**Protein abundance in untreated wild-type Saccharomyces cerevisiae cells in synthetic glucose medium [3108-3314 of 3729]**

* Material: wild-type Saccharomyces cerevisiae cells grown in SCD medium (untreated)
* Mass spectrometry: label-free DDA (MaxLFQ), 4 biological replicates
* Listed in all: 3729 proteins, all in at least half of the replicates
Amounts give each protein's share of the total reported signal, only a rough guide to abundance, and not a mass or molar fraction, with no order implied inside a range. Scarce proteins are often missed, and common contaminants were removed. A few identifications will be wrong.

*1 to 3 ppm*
ADR1 (Regulatory protein ADR1); AIM18 (Altered inheritance of mitochondria protein 18, mitochondrial); AIM25 (Altered inheritance rate of mitochondria protein 25); AIM39 (Altered inheritance of mitochondria protein 39, mitochondrial); ARP6 (Actin-like protein ARP6); ATC1 (Protein ATC1/LIC4); ATE1 (Arginyl-tRNA--protein transferase 1); ATG18 (Autophagy-related protein 18); ATG20 (Autophagy-related protein 20); ATG26 (Sterol 3-beta-glucosyltransferase); AVT4 (Vacuolar amino acid transporter 4); BIG1 (Protein BIG1); BSP1 (F-actin capping regulator BSP1); BUD16 (Putative pyridoxal kinase BUD16); BUD2 (Inhibitory regulator protein BUD2/CLA2); CAD1 (AP-1-like transcription factor YAP2); CAK1 (Serine/threonine-protein kinase CAK1); CBP4 (Assembly factor CBP4); CDC7 (Cell division control protein 7); CDD1 (Cytidine deaminase); CMR1 (DNA damage-binding protein CMR1); CNE1 (Calnexin homolog); COQ10 (Coenzyme Q-binding protein COQ10, mitochondrial); CPD1 (2',3'-cyclic-nucleotide 3'-phosphodiesterase); CSC1 (Calcium permeable stress-gated cation channel 1); CST6 (ATF/CREB activator 2); CTF18 (Chromosome transmission fidelity protein 18); CTF8 (Chromosome transmission fidelity protein 8); CUL3 (Cullin-3); CUS1 (Cold sensitive U2 snRNA suppressor 1).
CWC25 (Pre-mRNA-splicing factor CWC25); DIE2 (Dol-P-Glc:Glc(2)Man(9)GlcNAc(2)-PP-Dol alpha-1,2-glucosyltransferase); DMA1 (E3 ubiquitin-protein ligase DMA1); DPB3 (DNA polymerase epsilon subunit C); DUG3 (Probable glutamine amidotransferase DUG3); EAF5 (Chromatin modification-related protein EAF5); ECM15 (UPF0045 protein ECM15); ECM2 (Pre-mRNA-splicing factor SLT11); ELF1 (Transcription elongation factor 1); EMA19 (Efficient mitochondria targeting-associated protein 19); ENT4 (Epsin-4); FAF1 (Protein FAF1); FET4 (Low-affinity Fe(2+) transport protein); FKH2 (Fork head protein homolog 2); FRK1 (Fatty acyl-CoA synthetase and RNA processing-associated kinase 1); FZF1 (Zinc finger protein FZF1); GAD1 (Glutamate decarboxylase); GDH2 (NAD-specific glutamate dehydrogenase); GFD2 (Good for full DBP5 activity protein 2); GRR1 (SCF E3 ubiquitin ligase complex F-box protein GRR1); GYP1 (GTPase-activating protein GYP1); HER1 (HMG2-induced ER-remodeling protein 1); HOL1 (Protein HOL1); HOS4 (Protein HOS4); HOT13 (Helper of Tim protein 13); HUA1 (Proline-rich protein HUA1); HUA2 (Protein HUA2); HXT5 (Probable glucose transporter HXT5); IES1 (Ino eighty subunit 1); IES6 (Chromatin-remodeling complex subunit IES6).
INA17 (Inner membrane assembly complex subunit 17); INM2 (Inositol monophosphatase 2); IOC4 (ISWI one complex protein 4); IRC15 (Increased recombination centers protein 15); IRC5 (Uncharacterized ATP-dependent helicase IRC5); ISU2 (Iron sulfur cluster assembly protein 2, mitochondrial); JNM1 (Nuclear migration protein JNM1); KIC1 (Serine/threonine-protein kinase KIC1); KIN3 (Serine/threonine-protein kinase KIN3); KRE28 (Outer kinetochore KNL1 complex subunit KRE28); LAC1 (Ceramide synthase LAC1); LAG1 (Ceramide synthase LAG1); LAM6 (Membrane-anchored lipid-binding protein LAM6); LDO45 (Lipid droplet organization protein LDO45); LOT6 (NAD(P)H-dependent FMN reductase LOT6); LTO1 (Protein LTO1); LUC7 (Protein LUC7); MAK10 (N-alpha-acetyltransferase 35, NatC auxiliary subunit); MCD1 (Sister chromatid cohesion protein 1); MDM10 (Mitochondrial distribution and morphology protein 10); MED2 (Mediator of RNA polymerase II transcription subunit 2); MED6 (Mediator of RNA polymerase II transcription subunit 6); MET8 (Siroheme biosynthesis protein MET8); MIX17 (Mitochondrial intermembrane space cysteine motif-containing protein MIX17); MKK2 (MAP kinase kinase MKK2/SSP33); MNL2 (Putative endoplasmic reticulum mannosidase MNL2); MPA43 (Protein MPA43); MRC1 (Mediator of replication checkpoint protein 1); MRPL32 (Large ribosomal subunit protein bL32m); MRPL39 (Large ribosomal subunit protein bL33m).
MRS1 (Mitochondrial RNA-splicing protein MRS1); MRS4 (Mitochondrial RNA-splicing protein MRS4); MSK1 (Lysine--tRNA ligase, mitochondrial); MTC4 (Maintenance of telomere capping protein 4); MTW1 (Kinetochore-associated protein MTW1); MUK1 (Protein MUK1); NAF1 (H/ACA ribonucleoprotein complex non-core subunit NAF1); NDC80 (Kinetochore protein NDC80); NHA1 (Na(+)/H(+) antiporter); NKP1 (Inner kinetochore subunit NKP1); NNF1 (Kinetochore-associated protein NNF1); NNF2 (Protein NNF2); NOP19 (Nucleolar protein 19); NSE3 (Non-structural maintenance of chromosome element 3); NUD1 (Protein NUD1); OCA2 (Tyrosine-protein phosphatase-like protein OCA2); OCT1 (Mitochondrial intermediate peptidase); ODC1 (Mitochondrial 2-oxodicarboxylate carrier 1); OGG1 (N-glycosylase/DNA lyase); OPI10 (Protein OPI10); ORC2 (Origin recognition complex subunit 2); PDE1 (3',5'-cyclic-nucleotide phosphodiesterase 1); PET54 (Protein PET54); PET8 (Putative mitochondrial carrier protein PET8); PEX3 (Peroxisomal biogenesis factor 3); PFS2 (Polyadenylation factor subunit 2); PHM8 (Phosphate metabolism protein 8); PIR1 (Cell wall mannoprotein PIR1); PKH1 (Serine/threonine-protein kinase PKH1); PLB2 (Lysophospholipase 2).
PNS1 (Protein PNS1); PRP18 (Pre-mRNA-splicing factor 18); PRP9 (Pre-mRNA-splicing factor PRP9); PSF3 (DNA replication complex GINS protein PSF3); PXL1 (Paxillin-like protein 1); RAD33 (DNA repair protein RAD33); RAD52 (DNA repair and recombination protein RAD52); RAX1 (Bud site selection protein RAX1); RAX2 (Bud site selection protein RAX2); RGI1 (Respiratory growth induced protein 1); RHO4 (GTP-binding protein RHO4); RKM3 (Ribosomal lysine N-methyltransferase 3); RKM5 (Ribosomal lysine N-methyltransferase 5); ROD1 (Protein ROD1); ROX1 (Repressor ROX1); ROX3 (Mediator of RNA polymerase II transcription subunit 19); RRP36 (rRNA biogenesis protein RRP36); RTG3 (Retrograde regulation protein 3); SAD1 (Pre-mRNA-splicing factor SAD1); SAP1 (Protein SAP1); SBE22 (Protein SBE22); SCD5 (Protein SCD5); SFK1 (Protein SFK1); SGF29 (SAGA complex subunit SGF29); SIR3 (Regulatory protein SIR3); SNU71 (U1 small nuclear ribonucleoprotein component SNU71); SOK1 (Protein SOK1); SPC24 (Kinetochore protein SPC24); SPC29 (Spindle pole component 29); SPC98 (Spindle pole body component SPC98).
SPP1 (COMPASS component SPP1); SPT14 (Phosphatidylinositol N-acetylglucosaminyltransferase GPI3 subunit); SRB5 (Mediator of RNA polymerase II transcription subunit 18); SSF2 (Ribosome biogenesis protein SSF2); STB1 (Protein STB1); STE11 (Serine/threonine-protein kinase STE11); STE14 (Protein-S-isoprenylcysteine O-methyltransferase); STE5 (Protein STE5); STE6 (Alpha-factor-transporting ATPase); STE7 (Serine/threonine-protein kinase STE7); STF2 (ATPase-stabilizing factor 15 kDa protein); STP22 (Suppressor protein STP22 of temperature-sensitive alpha-factor receptor and arginine permease); STR3 (Cystathionine beta-lyase); SWP82 (SWI/SNF global transcription activator complex subunit SWP82); SYF1 (Pre-mRNA-splicing factor SYF1); SYF2 (Pre-mRNA-splicing factor SYF2); SYN8 (Syntaxin-8); TAD3 (tRNA-specific adenosine deaminase subunit TAD3); TAF2 (Transcription initiation factor TFIID subunit 2); TAZ1 (Tafazzin); TCO89 (Target of rapamycin complex 1 subunit TCO89); TEM1 (Protein TEM1); THG1 (tRNA(His) guanylyltransferase); TIM12 (Mitochondrial import inner membrane translocase subunit TIM12); TRE1 (Uncharacterized protein TRE1); TRS130 (Trafficking protein particle complex II-specific subunit 130); TVP38 (Golgi apparatus membrane protein TVP38); TY1B-H (Transposon Ty1-H Gag-Pol polyprotein); UBC8 (Ubiquitin-conjugating enzyme E2-24 kDa); USE1 (Protein transport protein USE1).
VAM3 (Syntaxin VAM3); VIR1 (Protein virilizer); VPS36 (Vacuolar protein-sorting-associated protein 36); VPS75 (Vacuolar protein sorting-associated protein 75); WTM2 (Transcriptional modulator WTM2); YAK1 (Dual specificity protein kinase YAK1); YAP3 (AP-1-like transcription factor YAP3); YBR062C (Uncharacterized RING finger protein YBR062C); YCG1 (Condensin complex subunit 3); YDL012C (Lipid-anchored protein YDL012C); YDR415C (Probable aminopeptidase YDR415C); YDR514C (Uncharacterized protein YDR514C); YEA6 (Mitochondrial nicotinamide adenine dinucleotide transporter 2); YEH1 (Sterol esterase 1); YFR018C (Uncharacterized protein YFR018C); YGL041W-A (Uncharacterized protein YGL041W-A, mitochondrial); YGL108C (Uncharacterized protein YGL108C); YHL017W (Uncharacterized membrane protein YHL071W); YJR015W (Uncharacterized endoplasmic reticulum membrane protein YJR015W); YLR345W (Putative 6-phosphofructo-2-kinase/fructose-2,6-bisphosphatase YLR345W); YML119W (Uncharacterized protein YML119W); YNL193W (Uncharacterized protein YNL193W); YOL107W (Transmembrane protein 115 homolog); YPI1 (Type 1 phosphatases regulator YPI1); YPK2 (Serine/threonine-protein kinase YPK2/YKR2); YPL108W (Uncharacterized protein YPL108W); YSC83 (UPF0744 protein YSC83).